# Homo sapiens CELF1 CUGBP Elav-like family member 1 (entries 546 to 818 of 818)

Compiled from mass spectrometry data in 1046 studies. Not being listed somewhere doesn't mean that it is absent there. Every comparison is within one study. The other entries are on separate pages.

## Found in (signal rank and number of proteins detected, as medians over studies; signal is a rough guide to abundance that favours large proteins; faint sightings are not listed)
• hippocampus; rank 2400 of 4100 (1 study)
• differentiated neural progenitor cells; rank 2900 of 5900 (1 study)
• 1BR3-hTERT cells; rank 3200 of 7400 (1 study)
• pheochromocytoma cells; rank 2300 of 3600 (1 study)
• ME-1 cells; rank 2900 of 5800 (1 study)
• peripheral blood AML blasts; rank 2800 of 5500 (1 study)
• soleus muscle; rank 2600 of 4700 (2 studies, 1900 to 3300)
• mature monocyte-derived dendritic cells; rank 2300 of 3800 (1 study)
• prefrontal cortex; rank 3500 of 8500 (1 study)
• hepatic progenitor cells; rank 2200 of 3400 (1 study)
• left ventricle; rank 3000 of 6100 (2 studies)
• hepatocytes; rank 2700 of 4800 (4 studies, 2000 to 2800)
• SET-2 cells; rank 3000 of 5900 (1 study)
• sensorimotor cortex; rank 2200 of 3200 (1 study)
• temporal lobe; rank 2400 of 3800 (1 study)
• cervical squamous cell carcinoma cells; rank 3100 of 6300 (1 study)
• astrocytes (Homo sapiens with Severe acute respiratory syndrome coronavirus 2); rank 2900 of 5600 (1 study)
• liver; rank 2800 of 4900 (11 studies, middle half 2200 to 3000)
• ovarian carcinoma; rank 2600 of 4400 (1 study)
• differentiated neurons; rank 2200 of 3200 (1 study)
• colon; rank 2700 of 4600 (4 studies, 1900 to 3200)
• CD34+ bone marrow cells; rank 2500 of 4100 (1 study)
• ABC-1 cells; rank 2300 of 3300 (1 study)
• NB4 cells; rank 2800 of 4900 (2 studies, 2600 to 2900)
• frontal cortex; rank 2900 of 5300 (2 studies, 2300 to 3500)
• mature monocyte-derived dendritic cells (Homo sapiens with human herpesvirus 1); rank 2400 of 3800 (1 study)
• iPSC-derived retinal pigment epithelium; rank 3400 of 7600 (1 study)
• olfactory mucosa; rank 2300 of 3300 (1 study)
• KG-1 cells; rank 3100 of 6000 (1 study)
• colon cancer cells; rank 3100 of 6100 (1 study)
• RC-K8 cells; rank 3600 of 7800 (1 study)
• lung tumor; rank 2800 of 4700 (3 studies, 2200 to 2900)
• CD34+ hematopoietic stem/progenitor cells; rank 3500 of 7000 (1 study)
• peripheral blood mononuclear cells; rank 3100 of 5700 (2 studies, 2200 to 4100)
• SIG-M5 cells; rank 3200 of 5800 (1 study)
• OV81.2 cells; rank 3500 of 7200 (1 study)
• dental pulp stem cells; rank 2800 of 4400 (1 study)
• colon mucosa; rank 2700 of 4100 (2 studies, 2100 to 3200)
• myocardium; rank 3300 of 6000 (1 study)
• MFM223 and MDA-MB-231 cells; rank 3500 of 6900 (1 study)
• Flp-In T-REx 293 cells; rank 3900 of 8300 (1 study)
• HEL92.1.7 cells; rank 3200 of 5800 (1 study)
• THP-1 macrophages (Homo sapiens with Vaccinia virus); rank 3600 of 7200 (1 study)
• acute myeloid leukemia cells; rank 2800 of 4300 (1 study)
• patient-derived tumoroids; rank 3500 of 6600 (1 study)
• mobilized peripheral blood CD34+ cells; rank 3900 of 8300 (1 study)
• temporal cortex; rank 3000 of 4800 (2 studies)
• monocyte-derived mature dendritic cells (Homo sapiens with Human alphaherpesvirus 2); rank 2700 of 3900 (1 study)
• jejunal enterocytes; rank 3400 of 6200 (1 study)
• mature monocyte-derived dendritic cells (Homo sapiens with human herpesvirus 2); rank 2700 of 3800 (1 study)
• AML blasts; rank 3100 of 5000 (1 study)
• NCI-H929 cells; rank 4000 of 8500 (1 study)
• interventricular septum; rank 3200 of 5400 (1 study)
• skeletal muscle; rank 3000 of 4700 (3 studies, 2000 to 3400)
• vertebra; rank 3300 of 5700 (1 study)
• JJN-3 cells; rank 4000 of 8400 (1 study)
• hepatic stellate cells; rank 3500 of 6400 (1 study)
• aortic smooth muscle cells; rank 3200 of 5300 (1 study)
• KG-1a cells; rank 3400 of 6000 (1 study)
• OCI-AML3 cells; rank 2900 of 4300 (3 studies, 2700 to 3200)
• RPMI-8226 cells; rank 3500 of 6200 (2 studies, 2700 to 4200)
• OCI-AML2 cells; rank 3200 of 5200 (2 studies, 2700 to 3700)
• SKM-1 cells; rank 3400 of 6000 (1 study)
• tonsil; rank 3200 of 5000 (1 study)
• renal proximal tubular epithelial cells (Homo sapiens with BK polyomavirus); rank 4000 of 7500 (1 study)
• RS4;11 cells; rank 3500 of 5800 (1 study)
• renal proximal tubular epithelial cells; rank 4000 of 7500 (1 study)
• organotypic epidermis; rank 3800 of 6700 (1 study)
• PL-21 cells; rank 3600 of 5700 (1 study)
• ML-2 cells; rank 3600 of 5800 (1 study)
• leukemic stem/progenitor cells; rank 4200 of 7800 (1 study)
• right atrium; rank 3400 of 5200 (2 studies, 3200 to 3700)
• hippocampal graft (Homo sapiens with Mus musculus); rank 4200 of 7600 (1 study)
• cultured breast cell line; rank 4000 of 6900 (1 study)
• adrenal gland; rank 4000 of 6900 (2 studies, 3900 to 4100)
• EOL-1 cells; rank 3700 of 5900 (1 study)
• brain; rank 3400 of 5100 (3 studies, 2000 to 4000)
• cholangiocytes; rank 4200 of 7500 (1 study)
• OCI-AML5 cells; rank 3800 of 5900 (1 study)
• urothelial cells; rank 4300 of 7500 (1 study)
• left atrium; rank 3600 of 5300 (1 study)
• synovial fibroblasts; rank 3800 of 6000 (1 study)
• urothelial cells (Homo sapiens with BK polyomavirus); rank 4500 of 7500 (1 study)
• exocrine pancreas parenchyma; rank 4000 of 5900 (1 study)
• germinal vesicle oocytes; rank 4100 of 6000 (1 study)
• microglia; rank 4600 of 7200 (1 study)
• lentoid bodies; rank 5200 of 8700 (1 study)
• articular chondrocytes; rank 4800 of 7200 (1 study)

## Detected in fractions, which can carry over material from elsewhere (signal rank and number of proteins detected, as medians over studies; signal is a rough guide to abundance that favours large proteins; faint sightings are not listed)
• KU812 cells, RNA-binding proteome; rank 190 of 1400 (1 study)
• U2OS cells, chromatin; rank 420 of 3600 (2 studies, 360 to 470)
• U2OS cells, nucleus; rank 380 of 3100 (1 study)
• HEK293F cells, nucleus; rank 540 of 5100 (1 study)
• kidney organoids, cellular fraction; rank 500 of 4100 (1 study)
• HD-MB03 cells, nucleus; rank 400 of 2200 (1 study)
• SHEP21N cells, membranes; rank 510 of 3200 (1 study)
• HAP1 cells, nucleus; rank 460 of 2400 (1 study)
• kidney organoids, extracellular matrix; rank 580 of 3500 (1 study)
• IMR-90 cells, insoluble fraction; rank 870 of 7300 (1 study)
• HEK293 cells, nucleoplasm; rank 660 of 3400 (1 study)
• fetal cortex cerebroids, soluble ECM fraction; rank 620 of 2800 (1 study)
• LAPC-4 cells, extracellular vesicles; rank 890 of 5600 (1 study)
• U2OS cells, microtubule-enriched residue; rank 640 of 2800 (1 study)
• HIPEC cells, extracellular vesicles; rank 580 of 2200 (1 study)
• HEK293F cells, sucrose cushion pellet; rank 560 of 2000 (1 study)
• HCT116 cells, nucleus; rank 720 of 3100 (2 studies, 470 to 980)
• Huh7 cells, nucleus; rank 890 of 4200 (1 study)
• BEAS-2B cells, nucleus; rank 870 of 3600 (1 study)
• rhabdomyosarcoma cells, membranes; rank 1000 of 4500 (1 study)
• HEK293T cells, microsomes; rank 1100 of 5600 (1 study)
• NCCIT cells, membranes; rank 930 of 3400 (1 study)
• MDA-MB-231 cells, nucleus; rank 1100 of 4600 (1 study)
• iPSC-derived cortical neurons, insoluble fraction; rank 930 of 3200 (1 study)
• NGP cells, plasma membrane; rank 1200 of 5500 (1 study)
• KBM-7 cells, chromatin; rank 960 of 3200 (1 study)
• SU-DHL-5 cells, chromatin; rank 1000 of 3400 (1 study)
• Huh7 cells, cytoplasm; rank 1400 of 5700 (1 study)
• glioblastoma cells, mitochondria-associated membranes; rank 1700 of 7500 (1 study)
• fibroblasts, nucleus; rank 1600 of 6600 (1 study)
• fibroblasts, nucleus (Homo sapiens with Murine respirovirus); rank 1700 of 6600 (1 study)
• naive pluripotent stem cells, chromatin; rank 1700 of 5600 (1 study)
• fibroblasts, organelles (Homo sapiens with Murine respirovirus); rank 1800 of 6700 (1 study)
• fibroblasts, organelles; rank 1900 of 6700 (1 study)
• angular gyrus, sarkosyl-insoluble fraction; rank 2000 of 7500 (1 study)

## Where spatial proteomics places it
• nucleus; U2OS cells, NCI-H1568 cells, NCI-H2009 cells, NCI-H727 cells, Flp-In 293 cells, HEK293 cells, iNeurons
• high-density nucleosol, including ribosome; HCC827 cells, MCF7 cells, NCI-H322 cells

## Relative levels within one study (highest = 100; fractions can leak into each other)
• embryoid bodies 100, induced pluripotent stem cells 87, foreskin fibroblasts 51
• UT-7 cells 100, Mono-Mac-6 cells 87, SD-1 cells 72, Kasumi-1 cells 62, down to U-937 cells 21
• RPMI-7951 cells 100, A375 cells 91, SH-4 cells 55, G-361 cells 53, down to SK-MEL-1 cells 36
• HPB-ALL cells 100, MN-60 cells 82, COG-LL-319h cells 71, TANOUE cells 68, down to TALL-104 cells 17
• induced pluripotent stem cells 100, iPSC-derived endothelial cells 30, HUVEC 19
• pelvis 100, vertebra 57, skull 49
• adipocytes 100, stromal vascular fraction 64
• Panc 10.05 cells 100, PANC-1 cells 90, SW1990 cells 85, AsPC-1 cells 74, down to MIA PaCa-2 cells 33
• fractions of neural stem cells: nucleus 100, whole 26, cytosol 21

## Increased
• EBV infection (4 days) vs uninfected, in primary B cells isolated from human peripheral blood and cultured: 1.6-fold (n=3)
• EBV infection (7 days) vs uninfected, in primary B cells isolated from human peripheral blood and cultured: 1.4-fold (n=3)
• EBV infection (28 days) vs uninfected, in primary B cells isolated from human peripheral blood and cultured: 1.4-fold (n=3)
• 24 h after induction vs uninduced, both DMSO vehicle, in chromatin fraction of human BLaER1 cells: 1.5-fold (n=3)
• paraquat (100 µM, 24 h) vs untreated, in primary human brain microvascular endothelial cells: quantified only in paraquat (n=3)
• triple-negative breast tumor vs matched adjacent non-tumor tissue, in surgically resected breast tissue from patients with triple-negative breast cancer: 1.5-fold (n=9)
• TNFa-mix vs untreated, in human Caco-2 cells: 1.5-fold (n=6)
• cortical organoids (IDMA medium) vs undifferentiated iPSCs, in 10-week cortical organoids differentiated from human induced pluripotent stem cells vs human induced pluripotent stem cells (UCLiOO017-A-1 line): 2.7-fold (n=3)
• cortical organoids (BrainPhys medium) vs undifferentiated iPSCs, in 10-week cortical organoids differentiated from human induced pluripotent stem cells vs human induced pluripotent stem cells (UCLiOO017-A-1 line): 2.9-fold (n=3)
• Q-VD-OPh vs DMSO vehicle, in normal human epidermal keratinocytes cultured from neonatal foreskin: 23-fold (n=3)
• invasive carcinoma vs FOXJ1-negative epithelium, in laser-microdissected epithelial cells from human fallopian tube lesions and high-grade serous carcinoma: 1.9-fold (n=6)
• Httex1 72Q vs Httex1 16Q, in urea-soluble insoluble fraction of human HEK293 cells transfected with huntingtin exon 1 constructs: 39-fold (n=3)
• Httex1 72Q-GFP vs GFP alone, in urea-soluble insoluble fraction of human HEK293 cells transfected with huntingtin exon 1 constructs: 22-fold (n=3)
• 15 µM BI8626 (24 h) vs DMSO vehicle, in human HEK293T cells: 1.9-fold (n=4)
• MG132 vs DMSO in cysteine-free medium, in human HEK293T cells: 1.6-fold (n=4)
• HCMV infection (72 h) vs mock, in ZAP knockout cells, in human HFF-1 foreskin fibroblasts: 1.6-fold (n=4)
• iPSC 201B7 vs parental dermal fibroblasts, in human induced pluripotent stem cells 201B7 vs human dermal fibroblasts HDF1388 in culture: quantified only in iPSC (n=3)
• JC polyomavirus infection (day 21) vs mock infection, in small extracellular vesicles from the supernatant of human iPSC-derived astrocytes: 2.3-fold (n=4)
• JC polyomavirus infection (day 28) vs mock infection, in small extracellular vesicles from the supernatant of human iPSC-derived astrocytes: 2-fold (n=4)
• day 7 of differentiation vs day 0 iPSCs, in human Ff-I01 iPSCs differentiated into hepatocyte-like cells in 2D culture: 1.9-fold (n=3)
• day 9 of differentiation vs day 0 iPSCs, in human Ff-I01 iPSCs differentiated into hepatocyte-like cells in 2D culture: 1.3-fold (n=3)
• activation for 6 h vs unstimulated, in human Jurkat T cells: 1.5-fold (n=3)
• chronic BRAF-inhibitor resistant vs parental, both DMSO-treated, in human K029A melanoma cells: 1.3-fold (n=3)
• imatinib-resistant ImR vs parental K562, both drug-free, in human K562 chronic myeloid leukemia cells and their imatinib-resistant derivative ImR: 1.4-fold (n=4)
• differentiation day 2 (48 h) vs proliferating myoblasts (day -1), in immortalized human KM155C25 skeletal muscle satellite cells: 1.3-fold (n=3)
• differentiation day 3 (72 h) vs proliferating myoblasts (day -1), in immortalized human KM155C25 skeletal muscle satellite cells: 1.7-fold (n=3)
• differentiation day 4 (96 h) vs proliferating myoblasts (day -1), in immortalized human KM155C25 skeletal muscle satellite cells: 1.7-fold (n=3)
• MALAT1 knockdown vs negative control, in human LM3 hepatocellular carcinoma cells: 1.6-fold (n=3)
• lung tumor vs normal tumor-adjacent tissue, in lung tissue of non-small cell lung cancer patients: 1.7-fold (n=25)
• large cell neuroendocrine carcinoma vs adenocarcinoma, in early-stage non-small cell lung cancer tumours: 1.5-fold (n=10)
• PMA (96 h) vs untreated, in human MO3.13 oligodendroglial cell line: 1.7-fold (n=3)
• M1 polarization (LPS + IFN-gamma) vs M2 polarization (IL-4 + IL-13), in in vitro polarized macrophages derived from blood monocytes of healthy donors: 2.6-fold (n=3)
• cisplatin-induced drug-resistant cells vs parental, in single human PC3 prostate cancer cells: 2.2-fold (n=72)
• 12 h after enzymatic dissociation vs undissociated monolayer, in human induced pluripotent stem cell-derived retinal pigment epithelium monolayers: 1.3-fold (n=3)
• rosiglitazone vs DMSO (8 days), in in vitro differentiated human SGBS adipocytes: 1.7-fold (n=3)
• 10 µM TBBPS vs DMSO (8 days), in in vitro differentiated human SGBS adipocytes: 1.5-fold (n=4)
• chronic vs acute stimulation at day 6, in in vitro stimulated primary human T cells: 1.9-fold (n=3)
• chronic vs acute stimulation at day 8, in in vitro stimulated primary human T cells: 2.2-fold (n=3)
• CPSF6 knockdown vs non-silencing control, both at 39 °C, in human U-2 OS osteosarcoma cells: 1.5-fold (n=4)

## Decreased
• TGS1 knockdown vs control shRNA, in human acute myeloid leukaemia cells: 1.7-fold (n=3)
• hESC-macrophage engraftment vs no macrophages, day 14, in engineered cardiac microtissues from human embryonic stem cell-derived cardiomyocytes and fibroblasts: 1.6-fold (n=9)
• 120 days of differentiation vs undifferentiated stem cells, in human neocortex-derived neuroepithelial stem cell cultures: 1.8-fold (n=2)
• day 12 of HC3X differentiation vs day 0 undifferentiated, in human induced pluripotent stem cells undergoing hepatogenic differentiation: 4.1-fold (n=4)
• day 20 of HC3X differentiation vs day 0 undifferentiated, in human induced pluripotent stem cells undergoing hepatogenic differentiation: 5.3-fold (n=4)
• CD44 siRNA knockdown vs control, in human Hs578T breast cancer cells: 1.4-fold (n=3)
• miR-940 overexpression vs control pre-miR transfection, in human HT-1080 fibrosarcoma cells: 2.3-fold (n=4)
• Ngn2-induced neurons (18 days) vs hiPSCs, in human hiPSC-derived Ngn2-induced neurons vs human hiPSCs: 2.8-fold (n=2)
• 9 days of differentiation vs undifferentiated iPSCs, in human iPSC-derived NGN2-induced glial-free excitatory neurons (igNeurons) differentiated from iPSCs: 2.3-fold (n=3)
• day 40 neurons vs undifferentiated iPSCs, in human iPSC-derived NGN2-induced glial-free excitatory neurons (igNeurons) differentiated from iPSCs: 10-fold (n=3)
• Crohn's disease vs healthy control, in intestinal biopsies (ileum or colon) from newly diagnosed, treatment-naive patients and healthy controls: 1.5-fold (n=67)
• day 60 vs day 5 of maturation, wild type, in human iPSC-derived cardiomyocytes: 2.4-fold (n=3)
• day 60 vs day 5 of maturation, cTnC D65A mutant, in human iPSC-derived cardiomyocytes: 2.4-fold (n=3)
• iPSC-derived endothelial cells (day 21) vs undifferentiated iPSCs, in human iPSC-derived endothelial cells vs human induced pluripotent stem cells: 3.1-fold (n=3)
• day 17 of differentiation vs day 0, in human induced pluripotent stem cells differentiated into keratinocytes in culture: 1.6-fold (n=5)
• day 10 of neuronal differentiation vs undifferentiated iPSCs, in human KOLF2.1J iPSCs differentiated into neurons in culture: 1.5-fold (n=5)
• day 14 of neuronal differentiation vs undifferentiated iPSCs, in human KOLF2.1J iPSCs differentiated into neurons in culture: 1.7-fold (n=5)
• day 21 of neuronal differentiation vs undifferentiated iPSCs, in human KOLF2.1J iPSCs differentiated into neurons in culture: 1.8-fold (n=5)
• day 28 of neuronal differentiation vs undifferentiated iPSCs, in human KOLF2.1J iPSCs differentiated into neurons in culture: 2.7-fold (n=5)
• HSV-1 (MOI 0.1, 5 days) vs mock infection, in human iPSC-derived (KOLF2.1J) neurons differentiated for 21 days: 1.5-fold (n=3)
• day 17 of differentiation vs day 0 iPSCs, in human Ff-I01 iPSCs differentiated into hepatocyte-like cells in 2D culture: 2-fold (n=2)
• day 21 of differentiation vs day 0 iPSCs, in human Ff-I01 iPSCs differentiated into hepatocyte-like cells in 2D culture: 2.8-fold (n=3)
• heat shock (0 h recovery) vs mock shock, in NP-40-soluble proteins of human K562 cells: 1.4-fold (n=3)
• heat shock (1 h recovery) vs mock shock, in NP-40-soluble proteins of human K562 cells: 1.4-fold (n=3)
• day 34 vs day 22 of differentiation, in kidney organoids differentiated from human induced pluripotent stem cells: 1.5-fold (n=3)
• day 15 of differentiation vs day 0, wild type, in human LUHMES cells differentiated towards neurons in culture: 1.7-fold (n=3)
• co-culture with neural progenitor cells vs spheroids alone, in human MCF-7 breast cancer cells FACS-sorted from 3D spheroids: 1.5-fold (n=4)
• palbociclib (7 days) vs DMSO, in serum-containing medium, in human MDA-MB-231 breast cancer cells: 1.5-fold (n=2)
• palbociclib (7 days) vs DMSO, serum-free medium for the last 24 h, in human MDA-MB-231 breast cancer cells: 1.5-fold (n=3)
• palbociclib (7 days) vs DMSO, in serum-free culture medium of human MDA-MB-231 breast cancer cells: 1.3-fold (n=3)
• CPYPP (10 µM, 24 h) vs untreated, in human MDA-MB-435 cells: 1.6-fold (n=2)
• EZH2 inhibitor vs DMSO, in human OCI-Ly18 diffuse large B cell lymphoma cells: 1.5-fold (n=4)
• BCL2 inhibitor (72 h) vs DMSO, in human high-grade serous ovarian cancer cells: 2-fold (n=3)
• MEK inhibitor (72 h) vs DMSO, in human high-grade serous ovarian cancer cells: 2.3-fold (n=3)
• day 59 duct-like organoids vs day 13 pancreatic progenitors, in pancreatic cells differentiated in vitro from human embryonic stem cell line HUES8: 1.5-fold (n=3)
• 6 h recovery vs no recovery after 1.75 mM formaldehyde, wild type, in DNA-cross-linked proteins purified (PxP) from human RPE1 cells: 6.3-fold (n=3)
• differentiated vs undifferentiated, wild type, in human SH-SY5Y neuroblastoma cells: 1.6-fold (n=3)
• differentiation for 10 days vs undifferentiated, wild type, in human SH-SY5Y neuroblastoma cells: 1.6-fold (n=3)
• MZ1-resistant vs parental, in human SUM159 breast cancer cells: 2.2-fold (n=4)
• PMA-differentiated M0 macrophages vs undifferentiated THP-1 monocytes, in PMA-differentiated human THP-1 macrophages vs human THP-1 cells: 1.7-fold (n=3)
• DON vs untreated, in human U1 promonocytic cells latently infected with HIV-1: 1.3-fold (n=3)
• DON plus prostratin vs untreated, in human U1 promonocytic cells latently infected with HIV-1: 1.4-fold (n=3)
• aging vs control, in human WI-38 fibroblast cells: 2.2-fold

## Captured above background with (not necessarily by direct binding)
• TRIM25-R54P vs no TRIM25 (knockout), 32 h after Sindbis virus infection, in TRIM25 co-immunoprecipitations from TRIM25-knockout human 293T cells with doxycycline-inducible TRIM25: quantified only in TRIM25 R54P (n=3)
• modified AMANZI A RNA pull-down vs sense control RNA pull-down, in RNA pull-downs from nuclear extract of human cultured cells: quantified only in AMANZI A modified (n=3)
• unmodified AMANZI A RNA pull-down vs sense control RNA pull-down, in RNA pull-downs from nuclear extract of human cultured cells: quantified only in AMANZI A unmodified (n=3)
• AMANZI G RNA pull-down vs sense control RNA pull-down, in RNA pull-downs from nuclear extract of human cultured cells: quantified only in AMANZI G (n=3)
• RAF1 catalytic domain-TurboID vs GFP-TurboID, both in full medium, in streptavidin pull-downs of biotinylated proteins from human cells with doxycycline-inducible TurboID fusions: 2.2-fold (n=3)
• FLAG-TurboID-UPF1 vs FLAG-TurboID alone, in SMG7 knockout cells, in streptavidin pull-downs of biotinylated proteins from human Flp-In T-REx 293 cells expressing FLAG-TurboID constructs: quantified only in UPF1 SMG7 KO (n=3)
• SRBD1-HA pull-down vs parental cells without HA tag, in anti-HA pull-downs from formaldehyde-crosslinked human HAP1 cells: 2.2-fold (n=4)
• RBM42-APEX2 pull-down vs parental control without APEX2, untreated, in streptavidin pull-downs of biotinylated nuclear proteins from human HCT116 cells: quantified only in RBM42-APEX2 untreated (n=3)
• RBM42-APEX2 pull-down vs parental control without APEX2, both etoposide-treated, in streptavidin pull-downs of biotinylated nuclear proteins from human HCT116 cells: quantified only in RBM42-APEX2 etoposide (n=3)
• organic solvent extraction followed by Ti4+-IMAC capture vs total cell lysate, in human 293T cells: 20-fold (n=3)
• organic solvent extraction of cross-linked nucleic acid-protein complexes vs total cell lysate, in human 293T cells: 5-fold (n=3)
• wild-type TTP-APEX2 pull-down vs GFP-APEX2 control, in streptavidin pull-downs of APEX2-labelled proteins from doxycycline-induced human HEK293T cells expressing APEX2 fusion constructs: 2.8-fold (n=3)
• TurboID::SQSTM1 pull-down vs TurboID alone, in streptavidin pull-downs of biotinylated proteins from human HEK-293T cells transduced with lentiviral constructs: 2.1-fold (n=4)
• Pt1 RNA bait pull-down vs scrambled RNA bait pull-down, in RNA bait pull-downs on oligo(dT) beads from human HEK293T cell lysate: 10-fold (n=3)
• BBS4-GFP pull-down vs GFP alone, in anti-GFP pull-downs from human HEK293T cells transfected with GFP constructs: quantified only in BBS4 bait (n=4)
• single-stranded DNA oligomer 033 pull-down vs beads only, in lysates of interferon-treated, differentiated HBV-replicating HepG2H1.3 cells, pulled down with streptavidin beads: quantified only in ssDNA 033 (n=4)
• single-stranded DNA oligomer 034 pull-down vs beads only, in lysates of interferon-treated, differentiated HBV-replicating HepG2H1.3 cells, pulled down with streptavidin beads: quantified only in ssDNA 034 (n=4)
• single-stranded DNA oligomer 035 pull-down vs beads only, in lysates of interferon-treated, differentiated HBV-replicating HepG2H1.3 cells, pulled down with streptavidin beads: quantified only in ssDNA 035 (n=4)
• double-stranded DNA oligomer 033 pull-down vs beads only, in lysates of interferon-treated, differentiated HBV-replicating HepG2H1.3 cells, pulled down with streptavidin beads: quantified only in dsDNA 033 (n=4)
• double-stranded DNA oligomer 034 pull-down vs beads only, in lysates of interferon-treated, differentiated HBV-replicating HepG2H1.3 cells, pulled down with streptavidin beads: quantified only in dsDNA 034 (n=4)
• HBc-HA pull-down vs empty vector control pull-down, in anti-HA pull-downs from human HepG2-NTCP cells transfected with empty vector or HA-tagged hepatitis B virus core protein: quantified only in HBc-HA (n=3)
• anti-FUS IP vs anti-Flag control IP, FUS P525L mutant, arsenite-stressed, in immunoprecipitates from human induced pluripotent stem cells: quantified only in P525L arsenite FUS IP (n=3)
• MYB ChIP vs IgG ChIP, both dTAG-treated, in ChIP pull-downs of crosslinked chromatin from human Jurkat cells: quantified only in dTAG MYB (n=4)
• ERα pull-down vs IgG, both dTRIM24-treated, in RIME pull-downs from human MCF-7 cells: 3-fold (n=4)
• anti-ER pull-down vs rabbit IgG, both DMSO-treated, in RIME pull-downs from human MCF7 cells: 2.7-fold (n=4)
• anti-ER pull-down vs rabbit IgG, both Nutlin-treated, in RIME pull-downs from human MCF7 cells: 2.4-fold (n=4)
• 1 µM XO44 probe vs no probe (DMSO only), in XO44 probe pull-downs from human MV4-11 cells: quantified only in Probe only (n=2)
• TMEM9B-AS1 RNA pull-down vs negative control RNA pull-down, in RNA pull-downs from differentiated primary human skeletal muscle myotubes: quantified only in TMEM9B-AS1 RNA (n=3)
• 673A-Ald probe pull-down vs DMSO no-probe control, in streptavidin pull-downs from human cells with doxycycline-induced NRAS Q61R expression after 14 days of senescence induction: quantified only in 673A-Ald probe (n=4)
• G3BP1-APEX vs NES-APEX pull-down, both with DMSO and arsenate stress, in streptavidin pull-downs of APEX-biotinylated proteins from tetracycline-induced human U2OS cells under sodium arsenate stress: 3.7-fold (n=3)
• G3BP1-APEX vs NES-APEX pull-down, both with QUMA-1 and arsenate stress, in streptavidin pull-downs of APEX-biotinylated proteins from tetracycline-induced human U2OS cells under sodium arsenate stress: 4.2-fold (n=4)
• MX2-TurboID fusion vs TurboID released from MX2 (T2A control), no interferon, in streptavidin pull-downs of biotinylated proteins from human U87-MG cells expressing doxycycline-induced MX2 constructs with TurboID: 4.1-fold (n=4)
• MX2-TurboID fusion vs TurboID released from MX2 (T2A control), both infected with HSV-1, in streptavidin pull-downs of biotinylated proteins from human U87-MG cells expressing doxycycline-induced MX2 constructs with TurboID: 3.7-fold (n=4)

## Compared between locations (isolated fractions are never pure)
• embryonal carcinoma cells vs foreskin fibroblasts, in Homo sapiens: quantified only in EC cells (n=3)
• blood outgrowth endothelial cells vs umbilical vein endothelial cells, both untreated, in Homo sapiens: 1.6-fold lower (n=3)
• immune-enriched vs tumor-enriched cellular neighborhood, in archival FFPE triple-negative breast cancer tissue, laser-microdissected cellular neighborhoods: 1.5-fold lower (n=4)
• nucleus vs cytosol, resting cells, in Homo sapiens CD4+ T cells: 2.3-fold higher (n=3)
• nucleus vs cytoplasm in mock-infected cells, in Homo sapiens cultured cells: 5.5-fold higher (n=4)
• embryonic stem cells vs foreskin fibroblasts, in Homo sapiens: quantified only in hESCs (n=3)
• FOXJ1-positive vs FOXJ1-negative epithelium, in laser-microdissected epithelial cells from human fallopian tube lesions and high-grade serous carcinoma: 1.7-fold higher (n=25)
• fibroblasts vs iPSCs, in Homo sapiens: 1.7-fold lower (n=3)
• foreskin fibroblasts vs H9 embryonic stem cells, in Homo sapiens: 1.6-fold lower (n=3)
• foreskin fibroblasts vs HS980 embryonic stem cells, in Homo sapiens: 1.6-fold lower (n=3)
• nuclear vs cytoplasmic fraction, mock-infected, in Homo sapiens foreskin fibroblasts: 4-fold higher (n=3)
• nuclear fraction vs cytoplasmic fraction, in Homo sapiens HEK293F cells: 5.7-fold higher (n=4)
• microsomes vs cell lysate, in human HEK293T cells expressing cleavable epitope-tagged SEC61b: 1.6-fold higher (n=3)
• HUVECs vs iPSCs, in Homo sapiens: 4.4-fold lower (n=3)
• neurites vs somata, wild-type ZNF804A, in Homo sapiens iPSC-derived cortical neurons: 2-fold lower (n=5)
• MCF-7 vs HEK293 cells, in Homo sapiens: 1.7-fold higher (n=3)
• nucleus vs whole cell input, in human neural stem cells: 3.8-fold higher (n=4)
• nucleus vs cytosol, in human neural stem cells: 4.8-fold higher (n=4)
• RKO cells vs iPSCs, in Homo sapiens: 1.3-fold lower (n=3)
• skull vs pelvis, in Homo sapiens: 1.9-fold lower (n=15)

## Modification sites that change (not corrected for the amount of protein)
• S28 phosphorylation (Q92879): activation for 6 h vs unstimulated, in human Jurkat T cells: 2.3-fold higher (n=3)
• S28 phosphorylation (Q92879): activation for 18 h vs unstimulated, in human Jurkat T cells: 2.6-fold higher (n=3)
• S28 phosphorylation (Q92879): ARS-1620 (24 h) vs DMSO, in human MIA PaCa-2 pancreatic cancer cells grown in 3D ultra-low adherence culture: 2.8-fold higher (n=3)
• S28 phosphorylation (Q92879): 2 µM rosiglitazone vs solvent control, in differentiated human SGBS adipocytes at day 12: 1.7-fold higher (n=4)